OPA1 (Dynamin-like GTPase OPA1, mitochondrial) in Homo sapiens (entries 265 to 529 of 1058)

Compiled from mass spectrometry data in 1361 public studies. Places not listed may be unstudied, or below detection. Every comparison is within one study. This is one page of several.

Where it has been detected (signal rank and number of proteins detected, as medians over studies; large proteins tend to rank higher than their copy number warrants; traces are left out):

A431 cells; rank 1100 of 7900 (3 studies, 960 to 1500)
amygdala; rank 500 of 1700 (1 study)
osteoblasts; rank 1000 of 7100 (1 study)
glioblastoma tumor; rank 680 of 3100 (1 study)
Ishikawa cells; rank 880 of 5400 (2 studies, 570 to 1200)
MCF7-TR cells; rank 680 of 3100 (1 study)
adrenal medulla; rank 600 of 2400 (1 study)
SK-N-SH cells (Homo sapiens with Severe acute respiratory syndrome coronavirus 2); rank 830 of 4600 (1 study)
MNT-1 cells; rank 930 of 5800 (2 studies, 590 to 1300)
H1792 cells; rank 660 of 2900 (1 study)
293T cells (Homo sapiens with Severe acute respiratory syndrome coronavirus 2); rank 1100 of 7600 (1 study)
MKL-1 cells (Homo sapiens with Merkel cell polyomavirus); rank 770 of 3900 (1 study)
induced pluripotent stem cells; rank 1000 of 7300 (18 studies, middle half 790 to 1600)
conventional CD4+ T cells; rank 670 of 3000 (1 study)
iPSC-derived cardiomyocytes; rank 840 of 4600 (8 studies, middle half 470 to 1300)
BT12 cells; rank 600 of 2400 (1 study)
iPSC-derived astrocytes (Homo sapiens with JC polyomavirus); rank 1100 of 7600 (1 study)
hepatic stellate cells; rank 1000 of 6400 (1 study)
ERα-CALUX cells; rank 860 of 4700 (1 study)
parietal cortex; rank 760 of 3700 (1 study)
HFFF-TERT fibroblasts (Homo sapiens with human cytomegalovirus); rank 960 of 5800 (1 study)
neurons; rank 960 of 5800 (1 study)
pancreatic tumor epithelium; rank 710 of 3200 (1 study)
tumor; rank 1000 of 6200 (1 study)
A673 cells; rank 970 of 5900 (2 studies, 480 to 1500)
chronic lymphocytic leukemia cells; rank 780 of 3800 (3 studies, 560 to 1200)
HCC1937 cells; rank 810 of 4100 (1 study)
LS1034 cells; rank 1100 of 7900 (1 study)
CD4+ T cells; rank 1100 of 7700 (3 studies, 1100 to 2500)
Purkinje cells; rank 740 of 3400 (1 study)
Caco-2 cells; rank 890 of 4900 (6 studies, 690 to 1900)
right atrial appendage; rank 810 of 3900 (1 study)
1321N1 cells; rank 1300 of 11000 (1 study)
NCI-H1975 cells; rank 960 of 5500 (2 studies, 670 to 1300)
MDA-MB-231 cells; rank 890 of 4700 (35 studies, middle half 580 to 1500)
SW620 cells; rank 1100 of 6500 (5 studies, 770 to 1400)
HFE145 cells; rank 640 of 2400 (1 study)
ovarian tumor; rank 1100 of 7300 (3 studies, 900 to 1800)
type 1 skeletal muscle fibers; rank 570 of 1900 (1 study)
OKF6/TERT1 cells; rank 850 of 4100 (1 study)
regulatory T cells; rank 740 of 3100 (1 study)
DKFZ-BT40 cells; rank 1000 of 5600 (1 study)
KG-1 cells; rank 1000 of 6000 (1 study)
HFF-1 cells (Homo sapiens with Human betaherpesvirus 5); rank 950 of 5100 (1 study)
SUM159PT cells; rank 1000 of 5600 (5 studies, 360 to 1700)
Panc 10.05 cells; rank 990 of 5500 (1 study)
MAST109 cells; rank 1200 of 8700 (1 study)
SCC13 cells; rank 880 of 4400 (1 study)
intestinal epithelial cell monolayers; rank 990 of 5500 (1 study)
SCC-25 cells; rank 770 of 3300 (1 study)
MCF-7 cells; rank 910 of 4600 (31 studies, middle half 620 to 1300)
OVCAR-3 cells; rank 1200 of 7300 (3 studies, 630 to 1700)
LP-1 cells; rank 1200 of 8100 (1 study)
type 2 skeletal muscle fibers; rank 590 of 1900 (1 study)
U-87 MG cells; rank 970 of 5200 (4 studies, 640 to 1100)
SiHa cells (Homo sapiens with Human papillomavirus type 16); rank 850 of 3900 (1 study)
OECM-1 cells; rank 1100 of 6700 (1 study)
KG-1a cells; rank 1100 of 6000 (1 study)
ileum; rank 810 of 3500 (1 study)
brainstem; rank 870 of 4000 (1 study)
pancreatic duct-like organoids; rank 990 of 5200 (2 studies, 830 to 1100)
PNT1A cells; rank 1000 of 5300 (1 study)
OCI-AML3 cells; rank 910 of 4300 (3 studies, 560 to 980)
prostate cancer organoids; rank 1200 of 7100 (1 study)
iPSC-derived astrocytes; rank 1100 of 6800 (4 studies, 230 to 2200)
naive B cells; rank 800 of 3300 (2 studies, 760 to 840)
cerebral organoids; rank 1100 of 5700 (8 studies, middle half 670 to 2000)
foreskin fibroblasts; rank 1000 of 5100 (2 studies, 560 to 1400)
PLB-985 cells; rank 1100 of 5900 (1 study)
Huh7 cells (Homo sapiens with Severe acute respiratory syndrome coronavirus 2); rank 1100 of 5900 (2 studies, 870 to 1300)
CD4+ CAR-T cells; rank 1000 of 5100 (1 study)
Ewing sarcoma cells; rank 1200 of 7300 (1 study)
synovial fibroblasts; rank 1100 of 6000 (1 study)
iPSC-derived dopaminergic neurons; rank 1300 of 8800 (1 study)
EOL-1 cells; rank 1100 of 5900 (1 study)
HPAF-II cells; rank 890 of 3800 (2 studies, 590 to 1200)
induced regulatory T cells; rank 850 of 3500 (1 study)
pheochromocytoma cells; rank 860 of 3600 (1 study)
giant cell tumor of bone cells; rank 1200 of 7000 (1 study)
Mast97 cells; rank 1300 of 8700 (1 study)
neuroepithelial stem cells; rank 820 of 3200 (1 study)
adipocytes; rank 880 of 3700 (2 studies, 570 to 1200)
iPSC-derived microglia; rank 1200 of 6500 (3 studies, 660 to 1800)
PSN1 cells; rank 1400 of 8900 (1 study)
neuroblastoma cells; rank 760 of 2700 (2 studies, 710 to 800)
Expi293F cells; rank 860 of 3400 (1 study)
glioma stem cells; rank 1200 of 7000 (3 studies, 1100 to 1300)
A431/CCKBR cells; rank 870 of 3500 (1 study)
hTERT RPE-1 cells; rank 1200 of 7100 (3 studies, 690 to 2500)
SD-1 cells; rank 1100 of 5700 (1 study)
HK-2 cells; rank 1000 of 4600 (2 studies, 900 to 1100)
SUIT-2.028 cells; rank 620 of 1700 (1 study)
SKOV3-IP1 cells; rank 1200 of 6300 (1 study)
iPSC-derived cardiomyocyte differentiation culture; rank 980 of 4400 (1 study)
Kasumi-1 cells; rank 990 of 4500 (3 studies, 900 to 2300)
EBC-1 cells; rank 1000 of 5000 (2 studies, 580 to 1500)
U2OS cells; rank 1000 of 4800 (20 studies, middle half 680 to 1500)
T24 cells; rank 1200 of 6400 (2 studies, 660 to 1700)
bone marrow mesenchymal stem cells; rank 1100 of 5500 (2 studies)
skeletal muscle fibers; rank 690 of 2200 (7 studies, 350 to 760)
thoracic aorta; rank 1200 of 6800 (1 study)
HFFF2 cells; rank 1200 of 6700 (1 study)
Ramos cells; rank 1000 of 4500 (5 studies, 790 to 1800)
iPSC-derived macrophages; rank 1000 of 4500 (4 studies, 720 to 2000)
platelets; rank 860 of 3300 (6 studies, 680 to 1400)
OCI-AML5 cells; rank 1200 of 5900 (1 study)
Patu-T cells; rank 790 of 2800 (1 study)
brown adipocytes; rank 840 of 3100 (1 study)
RD cells; rank 1300 of 7700 (2 studies, 740 to 1900)
AsPC-1 cells; rank 1000 of 4600 (2 studies, 830 to 1200)
cardiac organoids; rank 1100 of 5200 (2 studies, 930 to 1300)
U937 cells; rank 1100 of 5400 (6 studies, 290 to 2200)
SK-N-BE(2) cells; rank 1200 of 6600 (2 studies, 1200 to 1300)
SW1463 cells; rank 1400 of 8600 (1 study)
paraganglioma; rank 910 of 3500 (1 study)
glioblastoma cells; rank 1100 of 5000 (6 studies, 280 to 1700)
HL-60 cells; rank 1100 of 4800 (4 studies, 400 to 2100)
B cells; rank 840 of 2900 (3 studies, 310 to 2000)
ovarian carcinoma; rank 1000 of 4400 (1 study)
double-positive cells; rank 1200 of 5800 (1 study)
skeletal muscle; rank 730 of 2100 (15 studies, middle half 640 to 1100)
bile duct; rank 1100 of 4600 (1 study)
tumor pericytes; rank 1200 of 5600 (1 study)
LS174T cells; rank 1100 of 4700 (2 studies, 970 to 1200)
bronchial epithelial cells (Homo sapiens with Severe acute respiratory syndrome coronavirus 2); rank 1200 of 5400 (1 study)
KM12SM cells; rank 1300 of 6700 (1 study)
nasal epithelium ALI culture (Homo sapiens with Severe acute respiratory syndrome coronavirus 2); rank 1000 of 4300 (1 study)
Panc-1 cells; rank 1200 of 5600 (8 studies, middle half 930 to 1700)
MFM223 and MDA-MB-231 cells; rank 1300 of 6900 (1 study)
adipose-derived stem cells; rank 880 of 3100 (1 study)
metastatic tumor; rank 720 of 2100 (1 study)
SW48 cells; rank 920 of 3400 (1 study)
mobilized peripheral blood CD34+ cells; rank 1500 of 8300 (1 study)
BJ fibroblasts; rank 800 of 2500 (1 study)
bronchial epithelial cells; rank 970 of 3700 (3 studies, 910 to 1200)
JeKo-1 cells; rank 1200 of 5500 (1 study)
pancreas; rank 1100 of 4500 (5 studies, 130 to 2000)
OMM2.5 cells; rank 930 of 3400 (1 study)
glioblastoma primary cells; rank 900 of 3200 (1 study)
Huh1 cells; rank 1200 of 5900 (2 studies, 580 to 1900)
BLM cells; rank 1400 of 7700 (1 study)
nasal epithelium ALI culture; rank 1100 of 4300 (1 study)
LX-2 cells; rank 1400 of 7300 (2 studies, 930 to 1800)
KM12C cells; rank 1300 of 6800 (1 study)
NCI-H292 cells; rank 730 of 2000 (1 study)
BT-20 cells; rank 1300 of 6000 (2 studies, 240 to 2300)
pancreatic stroma; rank 1200 of 5300 (1 study)
H1299 cells; rank 1400 of 7300 (3 studies, 640 to 1900)
bronchial epithelial cells (Homo sapiens with Severe acute respiratory syndrome-related coronavirus); rank 1200 of 5400 (1 study)
NIH:OVCAR-3 cells; rank 1100 of 4900 (1 study)
OPM-2 cells; rank 1500 of 8100 (1 study)
AMO-1 cells; rank 1000 of 3900 (2 studies, 1000 to 1100)
mitral valve; rank 900 of 3000 (1 study)
HPNE cells; rank 1200 of 4900 (1 study)
HAP1 cells; rank 1400 of 7000 (12 studies, middle half 830 to 2000)
myoblasts (Homo sapiens with Zika virus); rank 950 of 3300 (1 study)
MV4-11 cells; rank 1300 of 6300 (6 studies, 890 to 1700)
SH-SY5Y cells; rank 1400 of 7300 (14 studies, middle half 1200 to 1900)
BxPC-3 cells; rank 960 of 3300 (3 studies, 850 to 960)
HMy2.C1R cells; rank 1500 of 7700 (1 study)
HMC3 cells; rank 1500 of 8100 (2 studies, 560 to 2400)
liver sinusoidal endothelial cells; rank 1400 of 6800 (1 study)
breast tumor; rank 1100 of 4400 (6 studies, 600 to 2200)
circulating osteoprogenitor cells; rank 900 of 2900 (1 study)
MUTZ-3 cells; rank 1100 of 4200 (1 study)
SeAx cells; rank 1000 of 3500 (1 study)
epidermal keratinocytes; rank 980 of 3400 (2 studies, 660 to 1300)
glioblastoma stem cells; rank 920 of 2900 (2 studies, 420 to 1400)
subcutaneous adipose tissue; rank 950 of 3100 (4 studies, 660 to 1600)
LGG275 astrocytoma cells; rank 1200 of 5300 (1 study)
CaOV3 cells; rank 1200 of 5000 (1 study)
HT-1080 cells; rank 1200 of 5000 (5 studies, 440 to 2000)
A-498 cells; rank 1300 of 5300 (2 studies, 840 to 1700)
hESC-derived organoids; rank 1500 of 7200 (1 study)
lymphoblastoid cells; rank 1000 of 3600 (2 studies, 370 to 1700)
colon submucosa/wall; rank 950 of 3000 (1 study)
colon mucosa; rank 1100 of 3700 (4 studies, 1000 to 1200)
THP-1 cells; rank 1200 of 4400 (18 studies, middle half 1000 to 1300)
patient-derived tumoroids; rank 1400 of 6600 (1 study)
THP-1 macrophages; rank 1200 of 4800 (8 studies, middle half 1000 to 1700)
organotypic epidermis; rank 1400 of 6700 (1 study)
SEM cells; rank 1600 of 8100 (1 study)
liver; rank 1200 of 4700 (20 studies, middle half 980 to 1500)
QH cells; rank 1000 of 3500 (1 study)
colon; rank 1200 of 4300 (7 studies, 640 to 1700)
lymphoma cell lines; rank 1700 of 9100 (1 study)
dermal microvascular endothelial cells; rank 1400 of 6700 (2 studies, 450 to 2400)
pancreatic tumor; rank 1300 of 5100 (4 studies, 960 to 1700)
thymus; rank 980 of 3100 (1 study)
hepatocytes; rank 1100 of 3500 (7 studies, 720 to 1800)
mesenchymal stem cells; rank 1200 of 4800 (4 studies, 440 to 1500)
transplanted colon organoids; rank 1200 of 4700 (1 study)
QBI-293 cells; rank 1500 of 7000 (1 study)
MOLT-16 cells; rank 1000 of 3400 (1 study)
neural progenitor cells; rank 1400 of 6500 (4 studies, 940 to 2200)
adrenal gland; rank 1400 of 6300 (3 studies, 790 to 2300)
A549 cells (Homo sapiens with Influenza A virus); rank 1500 of 7100 (4 studies, 920 to 2600)
activated CD4+ T cells; rank 1100 of 3400 (1 study)
cortical neurons; rank 840 of 2200 (1 study)
visceral adipose tissue; rank 880 of 2400 (2 studies, 840 to 910)
fibroblasts; rank 1400 of 5700 (6 studies, 540 to 3000)
iPSC-derived cortical neurons; rank 1300 of 5500 (2 studies, 110 to 2600)
bronchoalveolar lavage fluid; rank 1200 of 4600 (1 study)
A549 cells; rank 1400 of 6300 (26 studies, middle half 1100 to 2100)
HCT116 cells; rank 1300 of 5300 (33 studies, middle half 1200 to 1600)
myoblasts; rank 1100 of 3400 (1 study)
kidney; rank 1000 of 3200 (7 studies, 490 to 1300)
H1975 cells; rank 1000 of 3000 (1 study)
pancreatic stellate cells; rank 1200 of 4200 (1 study)
SK-N-BE(2) cells (Homo sapiens with Human alphaherpesvirus 3); rank 1400 of 5600 (1 study)
iPSC-derived podocytes; rank 1100 of 3400 (1 study)
143B cells; rank 1200 of 4500 (1 study)
SK-N-SH cells; rank 1100 of 3300 (1 study)
leukemic stem/progenitor cells; rank 1600 of 7800 (1 study)
LN-229 cells; rank 990 of 2900 (1 study)
MCF10A cells; rank 1200 of 4500 (10 studies, middle half 1000 to 1500)
BE(2)-C cells; rank 1400 of 5400 (2 studies, 1200 to 1500)
BT40 cells; rank 1300 of 4600 (1 study)
OVSAHO cells; rank 1300 of 5000 (1 study)
DLD-1 cells; rank 1200 of 4200 (8 studies, middle half 1100 to 1400)
MM.1S cells; rank 1400 of 5400 (7 studies, 290 to 2000)
THP-1 cells (Homo sapiens with Semliki Forest virus); rank 1300 of 4900 (1 study)
pancreatic islets; rank 1300 of 4700 (3 studies, 1000 to 1800)
keratinocytes; rank 1200 of 4100 (6 studies, 420 to 1900)
monocyte-derived macrophages; rank 1200 of 4300 (9 studies, middle half 850 to 1300)
HEK293 cells; rank 1500 of 6100 (43 studies, middle half 990 to 2000)
colon goblet cells; rank 1500 of 6800 (1 study)
bone marrow reticulocytes; rank 780 of 1700 (1 study)
pancreatic cancer cells; rank 1500 of 6300 (3 studies, 520 to 1900)
jejunal enterocytes; rank 1500 of 6200 (1 study)
KM12 cells; rank 1400 of 5500 (2 studies, 450 to 2400)
A549 cells (Homo sapiens with Severe acute respiratory syndrome coronavirus 2); rank 1200 of 4100 (4 studies, 1000 to 1600)
endometrium; rank 1200 of 4000 (1 study)
293T cells; rank 1400 of 5400 (2 studies, 1100 to 1800)
SK-MEL-2 cells; rank 1600 of 6600 (1 study)
lung tumor; rank 1300 of 4700 (5 studies, 660 to 3300)
trophoblast stem cells; rank 1400 of 5200 (2 studies, 670 to 2100)
K562 cells; rank 1500 of 5900 (23 studies, middle half 840 to 1900)
AC16 cells (Homo sapiens with Severe acute respiratory syndrome coronavirus 2); rank 1300 of 4400 (1 study)
bone marrow leukemic blasts; rank 900 of 2200 (1 study)
AML cells; rank 1500 of 6000 (3 studies, 1200 to 2200)
iPSC-derived midbrain progenitor cells; rank 1600 of 6700 (1 study)
HFFF-TERT fibroblasts; rank 1600 of 6900 (2 studies, 1200 to 2100)
monocyte-derived dendritic cells; rank 900 of 2100 (1 study)
thyroid gland; rank 1300 of 4100 (2 studies, 1000 to 1500)
SUIT-2 cells; rank 930 of 2300 (2 studies, 890 to 980)
granulosa cells; rank 1200 of 4000 (4 studies, 740 to 2200)
triple-negative breast cancer cells; rank 930 of 2300 (1 study)
P12-ICHIKAWA cells; rank 1100 of 3300 (1 study)
HEK293T cells (Homo sapiens with Severe acute respiratory syndrome coronavirus 2); rank 1400 of 5200 (1 study)
Huh7 cells; rank 1700 of 7200 (11 studies, middle half 850 to 2300)
HUVEC-CS cells; rank 1500 of 5900 (1 study)
SK-MEL-239 cells; rank 1300 of 4700 (1 study)
SCaBER cells; rank 1400 of 5400 (1 study)
HPAC cells; rank 1300 of 4300 (2 studies)
HFFF-TERT fibroblasts (Homo sapiens with Vaccinia virus); rank 1600 of 6900 (2 studies, 1200 to 2100)
KURAMOCHI cells; rank 1400 of 5100 (1 study)
colorectal tumor; rank 1300 of 4000 (5 studies, 850 to 2400)
OV81.2 cells; rank 1700 of 7200 (1 study)
H9 embryonic stem cells; rank 1300 of 4600 (1 study)
HT-29 cells; rank 1700 of 7100 (6 studies, 360 to 3000)
CD8+ T cells; rank 1000 of 2600 (3 studies, 760 to 1900)
CuFi-5 cells; rank 1200 of 3700 (1 study)
hepatocyte spheroids; rank 1100 of 3200 (3 studies, 1000 to 1700)
esophagus; rank 1400 of 4600 (4 studies, 550 to 1800)